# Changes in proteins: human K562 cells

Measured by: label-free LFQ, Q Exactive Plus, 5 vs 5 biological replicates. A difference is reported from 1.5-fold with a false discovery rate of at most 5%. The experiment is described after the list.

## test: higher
• TACC3, Transforming acidic coiled-coil-containing protein 3; 3.8×, q=0.008
• NIT2, Omega-amidase NIT2; 3.2×, q=0.02
• MALT1, Mucosa-associated lymphoid tissue lymphoma translocation protein 1; 3×, q=0.03
• SLC12A7/SLC12A5, Solute carrier family 12 member 7; 2.7×, q=0.02
• DPYSL2/DPYSL3/CRMP1, Dihydropyrimidinase-related protein 2; 2.6×, q=6e-06
• ALDH1A2, Retinal dehydrogenase 2; 2.4×, q=0.008
• HSP90AA1/HSP90AA2P/HSP90AA5P, Heat shock protein HSP 90-alpha; 2.3×, q=7e-05
• HSPA1B/HSPA1A, Heat shock 70 kDa protein 1B; 2.3×, q=6e-06
• SLC2A1, Solute carrier family 2, facilitated glucose transporter member 1; 2×, q=0.002
• PPP1R18, Phostensin; 2×, q=0.04
• MYO18A, Unconventional myosin-XVIIIa; 1.9×, q=0.02
• EPB41L3, Erythrocyte membrane protein band 4.1 like 3; 1.8×, q=0.002
• CKB/CKM, Creatine kinase B-type; 1.8×, q=0.001
• NQO2, Ribosyldihydronicotinamide dehydrogenase [quinone]; 1.8×, q=0.005
• MAP1A, Microtubule-associated protein 1A; 1.7×, q=0.03
• CPOX, Oxygen-dependent coproporphyrinogen-III oxidase, mitochondrial; 1.7×, q=0.01
• G6PD, Glucose-6-phosphate 1-dehydrogenase; 1.7×, q=0.0008
• SLC29A1, Equilibrative nucleoside transporter 1; 1.7×, q=0.03
• GDI1, Rab GDP dissociation inhibitor alpha; 1.6×, q=0.01
• SPTAN1, Spectrin alpha chain, non-erythrocytic 1; 1.6×, q=0.0008
• PSME1, Proteasome activator complex subunit 1; 1.6×, q=0.009
• KIF5B/KIF5A, Kinesin-1 heavy chain; 1.6×, q=0.03
• LMNA, Prelamin-A/C; 1.5×, q=0.006
• PSME2, Proteasome activator complex subunit 2; 1.5×, q=0.03
• CMAS, N-acylneuraminate cytidylyltransferase; 1.5×, q=0.04
• DYNC1H1, Cytoplasmic dynein 1 heavy chain 1; 1.5×, q=0.005

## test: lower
• HSP90AB1, Heat shock protein HSP 90-beta; 12×, q=2e-08
• ACSM3, Acyl-coenzyme A synthetase ACSM3, mitochondrial; 3.9×, q=1e-05
• COTL1, Coactosin-like protein; 3.7×, q=0.0004
• MIX23, Protein MIX23; 2.9×, q=0.02
• SPTA1, Spectrin alpha chain, erythrocytic 1; 2.9×, q=0.01
• CDK6, Cyclin-dependent kinase 6; 2.7×, q=0.04
• AKR1C1/AKR1C2, Aldo-keto reductase family 1 member C1; 2.6×, q=0.04
• PUS1, Pseudouridylate synthase 1 homolog; 2.5×, q=0.02
• BCS1L, Mitochondrial chaperone BCS1; 2.2×, q=0.02
• PREB, Guanine nucleotide-exchange factor SEC12; 2.2×, q=0.03
• GLS, Glutaminase kidney isoform, mitochondrial; 2.2×, q=0.003
• PKLR, Pyruvate kinase PKLR; 2.2×, q=0.02
• FRG1, Protein FRG1; 2.2×, q=0.02
• HIBCH, 3-hydroxyisobutyryl-CoA hydrolase, mitochondrial; 2×, q=0.01
• ZC3H15, Zinc finger CCCH domain-containing protein 15; 2×, q=0.04
• APOE, Apolipoprotein E; 1.9×, q=0.0004
• LAMP1, Lysosome-associated membrane glycoprotein 1; 1.9×, q=0.04
• SUMO1/SUMO1P1, Small ubiquitin-related modifier 1; 1.8×, q=0.005
• FABP5/FABP5P3, Fatty acid-binding protein 5; 1.8×, q=0.006
• RBM3, RNA-binding protein 3; 1.7×, q=0.03
• EPHX2, Bifunctional epoxide hydrolase 2; 1.7×, q=0.04
• EIF5B, Eukaryotic translation initiation factor 5B; 1.6×, q=0.002
• ATAD3B, ATPase family AAA domain-containing protein 3B; 1.6×, q=0.02
• IDH1, Isocitrate dehydrogenase [NADP] cytoplasmic; 1.5×, q=0.004
• RHOG, Rho-related GTP-binding protein RhoG; 1.5×, q=0.009
• EIF3K, Eukaryotic translation initiation factor 3 subunit K; 1.5×, q=0.03

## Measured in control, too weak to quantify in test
• HSP90AB2P, Putative heat shock protein HSP 90-beta 2; 5/5 replicates
• NUP58, Nucleoporin p58/p45; 4/5 replicates
• CTU1, Cytoplasmic tRNA 2-thiolation protein 1; 4/5 replicates
• CD81, CD81 antigen; 4/5 replicates

The two groups: HSP90beta knockout vs empty vector. HSP90β, encoded by HSP90AB1, is the constitutively expressed cytosolic HSP90 isoform. It chaperones many kinases and signalling proteins. It was deleted by CRISPR-Cas9 in the BCR-ABL1-positive chronic myeloid leukemia line K562. Whole-cell proteomes of the knockout were compared with cells carrying an empty vector.

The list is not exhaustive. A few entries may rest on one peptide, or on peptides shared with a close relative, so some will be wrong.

The remaining isoform, HSP90α, and inducible HSP70 (HSPA1A/B) both rise about twofold, in line with a compensatory heat shock response. CDK6, a kinase that depends on HSP90 for folding, falls 2.7-fold. The knockout is a single clone, so individual changes may partly reflect clonal variation.